# Arabidopsis thaliana NIFU5 – NifU-like protein 5, mitochondrial [Q9C8J2]

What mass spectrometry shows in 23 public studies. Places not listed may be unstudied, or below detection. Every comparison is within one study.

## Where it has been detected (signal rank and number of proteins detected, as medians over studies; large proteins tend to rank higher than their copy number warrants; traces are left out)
cell suspension culture: no. 1000 of 4800 (1 study)
mature pollen: no. 1000 of 3700 (1 study)
cultured cells: no. 1700 of 3500 (3 studies, 1300 to 2500)
whole plant: no. 2500 of 7700 (2 studies, 2200 to 2700)
leaf epidermis: no. 2000 of 3700 (1 study)
root: no. 3200 of 7100 (4 studies, 2900 to 4800)
leaf: no. 2500 of 4000 (2 studies, 2100 to 2900)
shoot: no. 3300 of 6100 (2 studies, 2500 to 4200)
seedling: no. 3700 of 6200 (4 studies, 2600 to 4100)
seed: no. 4500 of 7800 (1 study)

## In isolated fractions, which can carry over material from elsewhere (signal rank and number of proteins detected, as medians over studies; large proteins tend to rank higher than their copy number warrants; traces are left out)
cell suspension culture, soluble fraction: no. 400 of 6000 (1 study)

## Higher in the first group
seeds of Arabidopsis thaliana accession Cvi-0 vs seeds of Arabidopsis thaliana accession Col-0 | Cvi-0 vs Col-0, imbibed seeds, monosomal fraction | 3.3× (n=3)
seeds of Arabidopsis thaliana accession Cvi-0 vs seeds of Arabidopsis thaliana accession Col-0 | Cvi-0 vs Col-0, imbibed seeds, polysomal fraction | 5.4× (n=3)

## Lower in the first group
Arabidopsis thaliana suspension cell cultures | phosphite vs phosphate-starved | 1.7× (n=4)

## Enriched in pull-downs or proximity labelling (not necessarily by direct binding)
mitochondria from flower buds of Arabidopsis thaliana expressing the IMTACT construct | IMTACT affinity-purified vs crude mitochondrial fraction, flower buds | 1.8× (n=4)
streptavidin pull-downs of mitochondria from Arabidopsis thaliana root cell cultures | MTF BirA mitochondrial pull-down vs wild-type control pull-down | 2.3× (n=3)
mRACE affinity purifications from Arabidopsis thaliana root cultures | mRACE pull-down of MTF-labelled mitochondria vs wild-type negative control, root cultures | 2.9× (n=3)